== N-acyl-aliphatic-L-amino acid amidohydrolase (At4g38220), Arabidopsis thaliana [AT4G38220] ==

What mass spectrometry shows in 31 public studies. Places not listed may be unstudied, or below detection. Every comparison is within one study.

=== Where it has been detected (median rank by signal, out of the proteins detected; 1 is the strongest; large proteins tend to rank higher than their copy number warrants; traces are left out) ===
leaf epidermis (Arabidopsis thaliana with Fusarium graminearum) — #150 of 3600 (1 study)
leaf epidermis — #220 of 3700 (1 study)
root — #1000 of 7100 (2 studies, 600 to 1400)
leaf — #610 of 2500 (11 studies, middle half 540 to 700)
seedling — #830 of 3800 (11 studies, middle half 720 to 950)
seedling (Arabidopsis thaliana with Actinacidiphila cocklensis) — #790 of 2400 (1 study)
seedling (Arabidopsis thaliana with Actinacidiphila bryophytorum) — #810 of 2400 (1 study)
mature pollen — #1100 of 3700 (1 study)
seed — #730 of 1400 (1 study)

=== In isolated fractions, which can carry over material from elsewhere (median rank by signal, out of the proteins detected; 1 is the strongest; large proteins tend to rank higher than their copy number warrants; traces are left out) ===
leaf, soluble fraction — #180 of 790 (1 study)
hypocotyl, cytosol — #380 of 2900 (1 study)
cell suspension culture, soluble fraction — #1000 of 6000 (1 study)

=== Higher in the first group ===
72 h vs 48 h after imbibition — seeds of Arabidopsis thaliana Col-0 — 3.1x (n=3)
48 h white light vs 0 h (etiolated) — whole seedlings of Arabidopsis thaliana Col-0 grown 3 days in the dark — 1.6x (n=3)
72 h white light vs 0 h (etiolated) — whole seedlings of Arabidopsis thaliana Col-0 grown 3 days in the dark — 1.5x (n=3)
150 mM NaCl for 2 days vs untreated, in Col-0 — seedlings of Arabidopsis thaliana Col-0 — 1.7x (n=3)
var1-1 mutant vs wild type, under cold stress at 12 °C — whole Arabidopsis thaliana plants — 1.6x (n=3)
nitrogen starvation vs control with nitrogen, in atg7 knockout — Arabidopsis thaliana plants — 1.7x (n=4)

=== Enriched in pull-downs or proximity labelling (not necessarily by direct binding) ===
FLAG-tagged wild-type HSP70-1 pull-down vs untagged control — anti-FLAG pull-downs from roots of Arabidopsis thaliana fei1fei2 seedlings — 2x (n=6)